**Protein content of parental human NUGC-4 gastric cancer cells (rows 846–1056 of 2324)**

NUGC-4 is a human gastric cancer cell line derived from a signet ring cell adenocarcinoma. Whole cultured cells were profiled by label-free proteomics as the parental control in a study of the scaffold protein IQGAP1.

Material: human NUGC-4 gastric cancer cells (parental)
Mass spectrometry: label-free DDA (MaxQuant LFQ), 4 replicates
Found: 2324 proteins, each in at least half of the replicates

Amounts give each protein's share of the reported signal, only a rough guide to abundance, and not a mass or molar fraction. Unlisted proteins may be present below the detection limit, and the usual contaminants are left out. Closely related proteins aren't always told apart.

| gene name | protein | abundance (%) | found in |
| --- | --- | --- | --- |
| SPCS1 | Signal peptidase complex subunit 1 | 0.016 | 3/4 |
| TRIM28 | Transcription intermediary factor 1-beta | 0.016 | 4/4 |
| FDXR | NADPH:adrenodoxin oxidoreductase, mitochondrial | 0.016 | 4/4 |
| RAB1B | Ras-related protein Rab-1B | 0.016 | 4/4 |
| SEC24C | Protein transport protein Sec24C | 0.016 | 4/4 |
| ATP6V1A | V-type proton ATPase catalytic subunit A | 0.016 | 4/4 |
| SYNGR2 | Synaptogyrin-2 | 0.016 | 4/4 |
| FAHD1 | Oxaloacetate tautomerase FAHD1, mitochondrial | 0.016 | 4/4 |
| MYL12A/MYL12B | Myosin regulatory light chain 12A | 0.016 | 4/4 |
| RUVBL1 | RuvB-like 1 | 0.016 | 4/4 |
| USO1 | General vesicular transport factor p115 | 0.016 | 4/4 |
| ORMDL2/ORMDL1 | ORM1-like protein 2 | 0.016 | 4/4 |
| ACSL4 | Long-chain-fatty-acid--CoA ligase 4 | 0.015 | 4/4 |
| S100A10 | Protein S100-A10 | 0.015 | 4/4 |
| NDUFA11 | NADH dehydrogenase [ubiquinone] 1 alpha subcomplex subunit 11 | 0.015 | 4/4 |
| RUVBL2 | RuvB-like 2 | 0.015 | 4/4 |
| GALNT3 | Polypeptide N-acetylgalactosaminyltransferase 3 | 0.015 | 4/4 |
| IPO7 | Importin-7 | 0.015 | 4/4 |
| CMPK1 | UMP-CMP kinase | 0.015 | 4/4 |
| CHID1 | Chitinase domain-containing protein 1 | 0.015 | 4/4 |
| SPTLC2 | Serine palmitoyltransferase 2 | 0.015 | 4/4 |
| ANXA7 | Annexin A7 | 0.015 | 4/4 |
| ACTR1A | Alpha-centractin | 0.015 | 4/4 |
| NDUFB3 | NADH dehydrogenase [ubiquinone] 1 beta subcomplex subunit 3 | 0.015 | 4/4 |
| TWF1 | Twinfilin-1 | 0.015 | 4/4 |
| SCFD1 | Sec1 family domain-containing protein 1 | 0.015 | 4/4 |
| TXN | Thioredoxin | 0.015 | 4/4 |
| IARS2 | Isoleucine--tRNA ligase, mitochondrial | 0.015 | 4/4 |
| NIPSNAP2 | Protein NipSnap homolog 2 | 0.015 | 4/4 |
| NIPSNAP1 | Protein NipSnap homolog 1 | 0.015 | 4/4 |
| LACTB2 | Endoribonuclease LACTB2 | 0.015 | 4/4 |
| AAAS | Aladin | 0.015 | 4/4 |
| TMEM30A | Cell cycle control protein 50A | 0.015 | 4/4 |
| SH3GLB2 | Endophilin-B2 | 0.015 | 4/4 |
| DHX9 | ATP-dependent RNA helicase A | 0.015 | 4/4 |
| MYO18A | Unconventional myosin-XVIIIa | 0.015 | 4/4 |
| GOLM1 | Golgi membrane protein 1 | 0.015 | 4/4 |
| STX3 | Syntaxin-3 | 0.014 | 4/4 |
| VAT1 | Synaptic vesicle membrane protein VAT-1 homolog | 0.014 | 4/4 |
| SLC30A7 | Zinc transporter 7 | 0.014 | 4/4 |
| SEPTIN8 | Septin-8 | 0.014 | 4/4 |
| TMEM205 | Transmembrane protein 205 | 0.014 | 4/4 |
| EIF4A3 | Eukaryotic initiation factor 4A-III | 0.014 | 4/4 |
| UBAP2 | Ubiquitin-associated protein 2 | 0.014 | 4/4 |
| MISP | Mitotic interactor and substrate of PLK1 | 0.014 | 4/4 |
| SFPQ | Splicing factor, proline- and glutamine-rich | 0.014 | 4/4 |
| PTPN1 | Tyrosine-protein phosphatase non-receptor type 1 | 0.014 | 4/4 |
| CD47 | Leukocyte surface antigen CD47 | 0.014 | 3/4 |
| PTGES3 | Prostaglandin E synthase 3 | 0.014 | 4/4 |
| ABCF1 | ATP-binding cassette sub-family F member 1 | 0.014 | 4/4 |
| GARS1 | Glycine--tRNA ligase | 0.014 | 4/4 |
| SEC31A | Protein transport protein Sec31A | 0.014 | 4/4 |
| SRP68 | Signal recognition particle subunit SRP68 | 0.014 | 4/4 |
| DBNL | Drebrin-like protein | 0.014 | 4/4 |
| CBR1 | Carbonyl reductase [NADPH] 1 | 0.014 | 4/4 |
| SDF2L1 | Stromal cell-derived factor 2-like protein 1 | 0.014 | 4/4 |
| ATP6V0D1 | V-type proton ATPase subunit d 1 | 0.014 | 4/4 |
| PYCR2 | Pyrroline-5-carboxylate reductase 2 | 0.014 | 4/4 |
| GAK | Cyclin-G-associated kinase | 0.014 | 4/4 |
| QARS1 | Glutamine--tRNA ligase | 0.014 | 4/4 |
| PKP3 | Plakophilin-3 | 0.014 | 4/4 |
| VPS35 | Vacuolar protein sorting-associated protein 35 | 0.014 | 4/4 |
| TCEA1 | Transcription elongation factor A protein 1 | 0.014 | 4/4 |
| TRIM23 | E3 ubiquitin-protein ligase TRIM23 | 0.014 | 4/4 |
| MRPL14 | Large ribosomal subunit protein uL14m | 0.014 | 4/4 |
| TMX3 | Protein disulfide-isomerase TMX3 | 0.014 | 4/4 |
| ACOT13 | Acyl-coenzyme A thioesterase 13 | 0.014 | 4/4 |
| GOSR1 | Golgi SNAP receptor complex member 1 | 0.014 | 4/4 |
| TMED2 | Transmembrane emp24 domain-containing protein 2 | 0.014 | 4/4 |
| CAPRIN1 | Caprin-1 | 0.014 | 4/4 |
| MACROD1 | ADP-ribose glycohydrolase MACROD1 | 0.013 | 4/4 |
| GBA1 | Lysosomal acid glucosylceramidase | 0.013 | 4/4 |
| RPS24 | Small ribosomal subunit protein eS24 | 0.013 | 4/4 |
| MCTS1/MCTS2 | Malignant T-cell-amplified sequence 1 | 0.013 | 4/4 |
| EIF3D | Eukaryotic translation initiation factor 3 subunit D | 0.013 | 4/4 |
| MANF | Mesencephalic astrocyte-derived neurotrophic factor | 0.013 | 4/4 |
| CYB5A | Cytochrome b5 | 0.013 | 4/4 |
| P4HA1 | Prolyl 4-hydroxylase subunit alpha-1 | 0.013 | 4/4 |
| RAB8A | Ras-related protein Rab-8A | 0.013 | 4/4 |
| RDH14 | Retinol dehydrogenase 14 | 0.013 | 4/4 |
| NDUFAF2 | NADH dehydrogenase [ubiquinone] 1 alpha subcomplex assembly factor 2 | 0.013 | 4/4 |
| MPRIP | Myosin phosphatase Rho-interacting protein | 0.013 | 2/4 |
| PIGR | Polymeric immunoglobulin receptor | 0.013 | 4/4 |
| HACL1 | 2-hydroxyacyl-CoA lyase 1 | 0.013 | 4/4 |
| AGPAT5 | 1-acyl-sn-glycerol-3-phosphate acyltransferase epsilon | 0.013 | 4/4 |
| GOLIM4 | Golgi integral membrane protein 4 | 0.013 | 4/4 |
| CAPN1 | Calpain-1 catalytic subunit | 0.013 | 4/4 |
| MAPRE1 | Microtubule-associated protein RP/EB family member 1 | 0.013 | 4/4 |
| PMPCA | Mitochondrial-processing peptidase subunit alpha | 0.013 | 4/4 |
| ATP5MJ | ATP synthase F(0) complex subunit j, mitochondrial | 0.013 | 4/4 |
| STX7 | Syntaxin-7 | 0.013 | 4/4 |
| CORO1B | Coronin-1B | 0.013 | 4/4 |
| MAL2 | Protein MAL2 | 0.013 | 4/4 |
| PSME1 | Proteasome activator complex subunit 1 | 0.013 | 4/4 |
| FAM83H | Protein FAM83H | 0.013 | 4/4 |
| EIF4H | Eukaryotic translation initiation factor 4H | 0.013 | 4/4 |
| MACROH2A1 | Core histone macro-H2A.1 | 0.013 | 4/4 |
| RANBP2 | E3 SUMO-protein ligase RanBP2 | 0.013 | 4/4 |
| NDUFV3 | NADH dehydrogenase [ubiquinone] flavoprotein 3, mitochondrial | 0.013 | 4/4 |
| MRPS28 | Small ribosomal subunit protein bS1m | 0.013 | 4/4 |
| TPM1 | Tropomyosin alpha-1 chain | 0.013 | 4/4 |
| YWHAB | 14-3-3 protein beta/alpha | 0.013 | 4/4 |
| COASY | Bifunctional coenzyme A synthase | 0.013 | 4/4 |
| QSOX2 | Sulfhydryl oxidase 2 | 0.012 | 4/4 |
| APOOL | MICOS complex subunit MIC27 | 0.012 | 4/4 |
| RHOG | Rho-related GTP-binding protein RhoG | 0.012 | 4/4 |
| TOR4A | Torsin-4A | 0.012 | 4/4 |
| TXNDC12 | Thioredoxin domain-containing protein 12 | 0.012 | 4/4 |
| RTCB | RNA-splicing ligase RtcB homolog | 0.012 | 4/4 |
| MFF | Mitochondrial fission factor | 0.012 | 4/4 |
| API5 | Apoptosis inhibitor 5 | 0.012 | 4/4 |
| ACLY | ATP-citrate synthase | 0.012 | 4/4 |
| STAT3 | Signal transducer and activator of transcription 3 | 0.012 | 4/4 |
| RTRAF | RNA transcription, translation and transport factor protein | 0.012 | 4/4 |
| TUBA1A/TUBA3D/TUBA3C/… | Tubulin alpha-1A chain | 0.012 | 4/4 |
| RPS27 | Small ribosomal subunit protein eS27 | 0.012 | 4/4 |
| FLOT2 | Flotillin-2 | 0.012 | 4/4 |
| AIMP1 | Aminoacyl tRNA synthase complex-interacting multifunctional protein 1 | 0.012 | 4/4 |
| TRIM25 | E3 ubiquitin/ISG15 ligase TRIM25 | 0.012 | 4/4 |
| YTHDF2 | YTH domain-containing family protein 2 | 0.012 | 3/4 |
| CHDH | Choline dehydrogenase, mitochondrial | 0.012 | 4/4 |
| MTX2 | Metaxin-2 | 0.012 | 4/4 |
| RAB35 | Ras-related protein Rab-35 | 0.012 | 4/4 |
| TAP1 | Antigen peptide transporter 1 | 0.012 | 4/4 |
| SARS1 | Serine--tRNA ligase, cytoplasmic | 0.012 | 4/4 |
| USP14 | Ubiquitin carboxyl-terminal hydrolase 14 | 0.012 | 4/4 |
| DHRS7B | Dehydrogenase/reductase SDR family member 7B | 0.012 | 4/4 |
| ILF3 | Interleukin enhancer-binding factor 3 | 0.012 | 4/4 |
| CRAT | Carnitine O-acetyltransferase | 0.012 | 4/4 |
| ATL2 | Atlastin-2 | 0.012 | 4/4 |
| SERPINB1 | Leukocyte elastase inhibitor | 0.012 | 4/4 |
| RNASET2 | Ribonuclease T2 | 0.012 | 4/4 |
| PPA1 | Inorganic pyrophosphatase | 0.012 | 4/4 |
| JPT1 | Jupiter microtubule associated homolog 1 | 0.012 | 3/4 |
| PPP1CB | Serine/threonine-protein phosphatase PP1-beta catalytic subunit | 0.012 | 4/4 |
| F11R | Junctional adhesion molecule A | 0.012 | 4/4 |
| PSMA7/PSMA8 | Proteasome subunit alpha type-7 | 0.012 | 4/4 |
| TMED5 | Transmembrane emp24 domain-containing protein 5 | 0.012 | 4/4 |
| ILF2 | Interleukin enhancer-binding factor 2 | 0.012 | 4/4 |
| LIN7C | Protein lin-7 homolog C | 0.012 | 4/4 |
| SRSF2 | Serine/arginine-rich splicing factor 2 | 0.012 | 4/4 |
| PDXDC1 | Pyridoxal-dependent decarboxylase domain-containing protein 1 | 0.012 | 4/4 |
| SLC1A1 | Excitatory amino acid transporter 3 | 0.012 | 4/4 |
| KGD4 | Alpha-ketoglutarate dehydrogenase component 4 | 0.012 | 4/4 |
| FNDC3A | Fibronectin type-III domain-containing protein 3A | 0.012 | 4/4 |
| DDX39B | Spliceosome RNA helicase DDX39B | 0.012 | 4/4 |
| RAB11FIP1 | Rab11 family-interacting protein 1 | 0.012 | 4/4 |
| CSRP1 | Cysteine and glycine-rich protein 1 | 0.012 | 4/4 |
| PDAP1 | 28 kDa heat- and acid-stable phosphoprotein | 0.012 | 4/4 |
| MMAB | Corrinoid adenosyltransferase MMAB | 0.012 | 4/4 |
| NAMPT | Nicotinamide phosphoribosyltransferase | 0.012 | 4/4 |
| CNPY2 | Protein canopy homolog 2 | 0.012 | 4/4 |
| H2AC14/H2AC12/H2AJ/… | Histone H2A type 1-J | 0.012 | 4/4 |
| OSBP | Oxysterol-binding protein 1 | 0.011 | 4/4 |
| PEX11A | Peroxisomal membrane protein 11A | 0.011 | 4/4 |
| MRRF | Ribosome-recycling factor, mitochondrial | 0.011 | 4/4 |
| BCS1L | Mitochondrial chaperone BCS1 | 0.011 | 4/4 |
| RNH1 | Ribonuclease inhibitor | 0.011 | 4/4 |
| STX5 | Syntaxin-5 | 0.011 | 4/4 |
| APOO | MICOS complex subunit MIC26 | 0.011 | 4/4 |
| SEC62 | Translocation protein SEC62 | 0.011 | 3/4 |
| SRP54 | Signal recognition particle subunit SRP54 | 0.011 | 4/4 |
| UFC1 | Ubiquitin-fold modifier-conjugating enzyme 1 | 0.011 | 4/4 |
| ARPC3 | Actin-related protein 2/3 complex subunit 3 | 0.011 | 4/4 |
| MAN1B1 | Endoplasmic reticulum mannosyl-oligosaccharide 1,2-alpha-mannosidase | 0.011 | 4/4 |
| UGT1A10/UGT1A8/UGT1A7 | UDP-glucuronosyltransferase 1A10 | 0.011 | 4/4 |
| SEC61G | Protein transport protein Sec61 subunit gamma | 0.011 | 4/4 |
| CDH1 | Cadherin-1 | 0.011 | 4/4 |
| TAP2 | Antigen peptide transporter 2 | 0.011 | 4/4 |
| ALDH3B1 | Aldehyde dehydrogenase family 3 member B1 | 0.011 | 4/4 |
| MRPL49 | Large ribosomal subunit protein mL49 | 0.011 | 4/4 |
| TAPBP | Tapasin | 0.011 | 3/4 |
| DNAJB12 | DnaJ homolog subfamily B member 12 | 0.011 | 4/4 |
| EDC4 | Enhancer of mRNA-decapping protein 4 | 0.011 | 4/4 |
| SLC2A1 | Solute carrier family 2, facilitated glucose transporter member 1 | 0.011 | 4/4 |
| HARS1 | Histidine--tRNA ligase, cytoplasmic | 0.011 | 4/4 |
| GNAI3 | Guanine nucleotide-binding protein G(i) subunit alpha-3 | 0.011 | 4/4 |
| CBX3 | Chromobox protein homolog 3 | 0.011 | 4/4 |
| MUC5B | Mucin-5B | 0.011 | 4/4 |
| CLPTM1 | Putative lipid scramblase CLPTM1 | 0.011 | 4/4 |
| EI24 | Etoposide-induced protein 2.4 homolog | 0.011 | 4/4 |
| CNBP | CCHC-type zinc finger nucleic acid binding protein | 0.011 | 4/4 |
| LRPAP1 | Alpha-2-macroglobulin receptor-associated protein | 0.011 | 4/4 |
| DYNLL1 | Dynein light chain 1, cytoplasmic | 0.011 | 4/4 |
| MRPL46 | Large ribosomal subunit protein mL46 | 0.011 | 4/4 |
| GNA13 | Guanine nucleotide-binding protein subunit alpha-13 | 0.011 | 4/4 |
| SLK | STE20-like serine/threonine-protein kinase | 0.011 | 4/4 |
| AGFG1 | Arf-GAP domain and FG repeat-containing protein 1 | 0.011 | 4/4 |
| NUDT19 | Acyl-coenzyme A diphosphatase NUDT19 | 0.011 | 4/4 |
| PARP1 | Poly [ADP-ribose] polymerase 1 | 0.011 | 4/4 |
| SLC27A3 | Long-chain fatty acid transport protein 3 | 0.011 | 4/4 |
| MAP2K1 | Dual specificity mitogen-activated protein kinase kinase 1 | 0.011 | 4/4 |
| SLC25A12 | Electrogenic aspartate/glutamate antiporter SLC25A12, mitochondrial | 0.011 | 4/4 |
| POLDIP2 | Polymerase delta-interacting protein 2 | 0.011 | 4/4 |
| NUP93 | Nuclear pore complex protein Nup93 | 0.011 | 4/4 |
| PLOD3 | Multifunctional procollagen lysine hydroxylase and glycosyltransferase LH3 | 0.011 | 4/4 |
| FAM120A | Constitutive coactivator of PPAR-gamma-like protein 1 | 0.011 | 4/4 |
| NACA | Nascent polypeptide-associated complex subunit alpha | 0.011 | 4/4 |
| ERGIC2 | Endoplasmic reticulum-Golgi intermediate compartment protein 2 | 0.011 | 4/4 |
| EIF3E | Eukaryotic translation initiation factor 3 subunit E | 0.011 | 4/4 |
| TBXAS1 | Thromboxane-A synthase | 0.011 | 4/4 |
| SNX2 | Sorting nexin-2 | 0.011 | 4/4 |
| ABCC1 | Multidrug resistance-associated protein 1 | 0.011 | 4/4 |
| AFAP1L2 | Actin filament-associated protein 1-like 2 | 0.011 | 4/4 |
| LMNB1 | Lamin-B1 | 0.01 | 4/4 |
| EIF3L | Eukaryotic translation initiation factor 3 subunit L | 0.01 | 4/4 |
| C8orf82 | UPF0598 protein C8orf82 | 0.01 | 4/4 |
| PRPS1 | Ribose-phosphate pyrophosphokinase 1 | 0.01 | 3/4 |
| IARS1 | Isoleucine--tRNA ligase, cytoplasmic | 0.01 | 4/4 |
| EWSR1 | RNA-binding protein EWS | 0.01 | 4/4 |
| SDCBP | Syntenin-1 | 0.01 | 4/4 |